**At5g13560 (At5g13560), Arabidopsis thaliana [AT5G13560]**

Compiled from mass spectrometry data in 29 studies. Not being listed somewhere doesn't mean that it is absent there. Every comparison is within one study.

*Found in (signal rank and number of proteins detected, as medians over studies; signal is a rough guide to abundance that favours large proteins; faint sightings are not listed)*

- cell suspension culture  #370 of 4800 (1 study)
- seed  #900 of 7800 (1 study)
- root  #1600 of 7600 (3 studies, 1400 to 1700)
- dry seed  #1400 of 2800 (1 study)
- whole plant  #1900 of 4900 (3 studies, 1800 to 2300)
- seedling  #1900 of 4900 (12 studies, middle half 1600 to 2200)
- shoot  #2600 of 6100 (2 studies, 1400 to 3800)
- leaf epidermis (Arabidopsis thaliana with Fusarium graminearum)  #2000 of 3600 (1 study)
- cultured cells  #2200 of 3500 (3 studies, 530 to 2400)
- mature pollen  #2400 of 3700 (1 study)
- leaf  #2700 of 4300 (1 study)

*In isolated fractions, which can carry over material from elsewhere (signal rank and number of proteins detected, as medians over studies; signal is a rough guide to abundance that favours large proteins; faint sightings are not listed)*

- cell suspension culture, soluble fraction  #940 of 6000 (1 study)
- seed, polysomes  #1400 of 5300 (1 study)
- seed, monosomes  #1700 of 6300 (1 study)

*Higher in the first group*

- Cvi-0 vs Col-0, imbibed seeds, polysomal fraction, in seeds of Arabidopsis thaliana accession Cvi-0 vs seeds of Arabidopsis thaliana accession Col-0: 2.3× (n=3)

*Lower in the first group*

- 24 h white light vs 0 h (etiolated), in whole seedlings of Arabidopsis thaliana Col-0 grown 3 days in the dark: 1.8× (n=3)
- carbon starvation vs control with carbon, in Arabidopsis thaliana Col-0 plants: 2.2× (n=4)

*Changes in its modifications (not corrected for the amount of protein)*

- K499 ubiquitination (K-ε-GG) (AT5G13560): dexamethasone (10 µM, 6 h, VND7 induction) vs mock, in VND7-VP16-GR line, in 10-day-old Arabidopsis thaliana seedlings: quantified only in VND7 DEX (n=4)